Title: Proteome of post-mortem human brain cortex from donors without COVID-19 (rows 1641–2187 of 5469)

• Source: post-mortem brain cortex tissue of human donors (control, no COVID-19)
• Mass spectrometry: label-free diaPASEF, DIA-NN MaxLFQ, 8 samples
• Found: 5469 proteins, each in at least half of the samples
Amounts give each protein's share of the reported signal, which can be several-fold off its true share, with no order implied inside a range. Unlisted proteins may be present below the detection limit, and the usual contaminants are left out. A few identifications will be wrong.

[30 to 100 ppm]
• A1BG
• AAK1
• ABCD3
• ABHD11
• ABHD12
• ABHD16A
• ABR
• ACACA
• ACAD9
• ACADM
• ACADSB
• ACTR10
• ADAM11
• ADAM23
• ADAP1
• AFDN
• AGAP2
• AGAP3
• AGPAT1
• AIMP1
• AIMP2
• AIP
• AKR1D1
• ALDH3A2
• ANKFY1
• ANP32B
• ANXA3
• AP4E1
• APLP1
• APPL1
• ARF4
• ARF6
• ARFGAP1
• ARFGEF2
• ARHGDIB
• ARHGEF7
• ARL2
• ARL6IP1
• ARMC1
• ARMC10
• ARMT1
• ATAD1
• ATAD3A
• ATCAY
• ATG4B
• ATP11B
• ATPAF1
• ATXN10
• B3GLCT
• B4GAT1
• BCAP31
• BCKDHA
• BDH2
• BOLA2
• BRAF
• BZW1
• C11orf54
• C2orf69
• CABP1
• CACNA2D3
• CALCOCO1
• CARHSP1
• CCS
• CD14
• CD38
• CD82
• CDC42BPB
• CDH13
• CDK5
• CDK5RAP3
• CELF2
• CHORDC1
• CKAP4
• CLASP1
• CLASP2
• CLEC2L
• CLVS1
• CMAS
• CNKSR2
• CNPY2
• CNTFR
• CNTN4
• COL1A1
• COL1A2
• COL6A3
• COMT
• COPE
• COPS5
• COPS7A
• COX7A1
• COX7C
• CP
• CPNE2
• CPNE4
• CSNK1D/CSNK1E
• CTNND1
• CTNND2
• CTTN
• CUL1
• CUL2
• CYB5R2
• DAD1
• DAG1
• DBNL
• DCAF7
• DCPS
• DDX3X
• DDX6
• DGKB
• DHX15
• DIABLO
• DKK3
• DLG1
• DLGAP3
• DNAJA4
• DNAJB1
• DNAJB4
• DNAJB7
• DNAJC19
• DNPEP
• DNPH1
• DOC2B/RPH3A
• DPM1
• DPYS
• DSP
• DTNB/DTNA
• DUSP3
• DUT
• ECI1
• EDF1
• EFR3B
• EGFR
• EHD1
• EIF2B1
• EIF3A
• EIF3CL/EIF3C
• EIF3F
• EIF3G
• EIF3L
• EIF4G2
• EIF4H
• EIPR1
• ELAVL3
• ENPP4
• ENTPD2
• EPN3/EPN1
• ERC2
• ERGIC1
• ERMN
• ERP29
• ESYT1
• ETF1
• ETHE1
• EXOC1
• EXOC2
• EXOC5
• EXOG
• FAF2
• FAM131B
• FAM169A
• FBXL16
• FBXO41
• FDXR
• FGF1
• FHL1
• FIBP
• FIS1
• FLII
• FLNA
• FLNB
• FLNC
• FNTA
• G3BP2
• GABRA1
• GABRB1/GABRB3/GABRB2
• GALC
• GATD1
• GBA1
• GC
• GDPD1
• GFRA2
• GGT7
• GIMAP8
• GK
• GLG1
• GMDS
• GMPPB
• GMPS
• GNB4
• GNG10
• GNG4
• GNPDA1
• GOLGA7
• GRIA2
• GRIPAP1
• GRPEL1
• GSK3B
• GSTK1
• GUCY1B1
• HACD3
• HARS2
• HDAC11
• HDDC2
• HDLBP
• HGS
• HINT3
• HIP1R
• HLA-C
• HLA-DRA
• HLA-DRB1
• HNRNPD
• HNRNPH3
• HNRNPM
• HNRNPUL2
• HSDL1
• HSDL2
• HSPA12B
• HSPBP1
• HTRA1
• HTT
• HUWE1
• IARS1
• IGLON5
• IGSF3
• ILVBL
• IMPDH2
• INPP1
• INPP4A
• INPP5A
• IPO9
• IQGAP1
• IQSEC2
• ISCA2
• ISOC2
• IST1
• ITFG1
• ITGA6
• ITGAV
• ITPKA
• ITSN1
• JAM2
• KATNAL1
• KCND3
• KDSR
• KIAA1217
• KIF16B
• KIF3A
• KIF5B
• KLC2
• KPNA4
• KYAT3
• L2HGDH
• LAMB2
• LAMTOR3
• LAMTOR5
• LARS1
• LCP1
• LIMCH1
• LINGO1
• LLGL1
• LNPK
• LRRC40
• LRRC57
• LSM1
• LYPLA1
• LYSMD2
• LZIC
• M6PR
• MACF1
• MAEA
• MAP2K2
• MAPK15
• MAPRE1
• MCCC1
• MCTS1
• MCU
• MMAB
• MPC1
• MPI
• MRI1
• MRPL17
• MRPL58
• MRPS34
• MT-ND5
• MTARC2
• MTCL3
• MTDH
• MTMR1
• MTURN
• MTX1
• MYEF2
• MYL6B
• MYO6
• NANS
• NDEL1
• NDRG1
• NDUFA11
• NDUFB7
• NECAB1
• NEDD4L
• NEO1
• NF1
• NLGN2
• NOS1
• NPY
• NQO1
• NQO2
• NRBP1
• NRXN3
• NT5C
• NT5C2
• NT5DC3
• NTM
• NUCB1
• NUDCD1
• NUDCD2
• NUDT10/NUDT11
• NUDT4
• NUDT5
• NUMBL
• NUP155
• NUP93
• OAT
• OLFM1
• OLFM3
• OPA3
• OPTN
• OSBPL1A
• PACS1
• PACS2
• PAK3
• PBLD
• PBXIP1
• PCBD2
• PCBP2
• PCDH9
• PCYOX1L
• PDAP1
• PDCD10
• PDCD5
• PDE1A
• PDF
• PDIA6
• PDK2
• PDK3
• PEX11B
• PFDN1
• PFKFB2
• PGP
• PHPT1
• PIR
• PITPNC1
• PLCD1
• PLCD3
• PLCG1
• PLPBP
• PMM1
• PMPCA
• PPAT
• PPCS
• PPP1CA
• PPP1R21
• PPP1R9B
• PPP2R2D
• PPP2R5B
• PPT1
• PRDX4
• PREPL
• PRKCE
• PRKDC
• PRMT1
• PRPSAP1
• PSMC6
• PSMD3
• PSMD5
• PSMD7
• PSME2
• PTGR1
• PTGR2
• PTK2B
• PTP4A2/PTP4A1
• PTPRA
• PTPRD
• QARS1
• QNG1
• QPRT
• RAB3GAP1
• RAB3GAP2
• RAB4B
• RAB5A
• RAB5C
• RABIF
• RAC3/RAC1
• RANBP1
• RANGAP1
• RAP1A
• RAP1GAP2
• RBM39
• RDH11
• REEP5
• RGS6
• RIC8A
• RNF123
• RO60
• RPL24
• RPL28
• RPL30
• RPL32
• RPL36A/RPL36AL
• RPL36AL
• RPN2
• RPS12
• RPS17
• RRAGC
• RRAS
• RTL8B/RTL8A
• RTN4RL2
• RTRAF
• RUVBL1
• RYR2
• S100A8
• SACM1L
• SAMHD1
• SARS2
• SBDS
• SCFD2
• SCYL1
• SDCBP
• SEC11C
• SEC23A
• SEC24C
• SEPHS1
• SERPINB1
• SEZ6L2
• SF3B1
• SH3GLB1
• SHMT2
• SLC14A1
• SLC15A2
• SLC16A1
• SLC25A1
• SLC25A20
• SLC25A23
• SLC25A46
• SLC27A4
• SLC4A10
• SLC6A1
• SLC7A11
• SLK
• SNAP23
• SNRPA
• SNRPA1
• SNRPE
• SNTB1
• SNX1
• SNX27
• SNX4
• SNX5
• SNX6
• SPARC
• SPART
• SRP14
• SRP9
• SSR1
• STAT1
• STAT3
• STIM1
• STK25/STK24
• STK32C
• STMN2
• STT3A
• STUB1
• STX12
• STX8
• STXBP5
• STXBP5L
• SUB1
• SUOX
• SYNCRIP
• SYNE1
• SYNJ2BP
• SYPL1
• SYT12
• TAOK1
• TBCC
• TBCD
• TECR
• TESC
• THEM6
• THOP1
• TIMM29
• TK2
• TLN1
• TMED10
• TMED4
• TMED5
• TMED9
• TMEM33
• TMEM43
• TNPO1
• TOM1
• TOMM40
• TOMM40L
• TPP2
• TRAPPC6B
• TRNT1
• TSC2
• TSFM
• TSNAX
• TSPO
• TTR
• TUBB8
• TXN2
• TXNRD1
• U2AF2
• UBE2K
• UBQLN1
• UBR4
• UBXN1
• UBXN6
• UCHL3
• UFL1
• UGGT1
• USP7
• VAC14
• VARS1
• VCL
• VPS13A
• VPS13C
• VPS18
• VPS29
• VPS33A
• VPS45
• VPS51
• VPS52
• VPS53
• VTI1A
• VTN
• WASF3
• WASHC5
• WDR47
• WDR48
• WIPI2
• WNK1
• XPO7
• ZC2HC1A
• ZNF207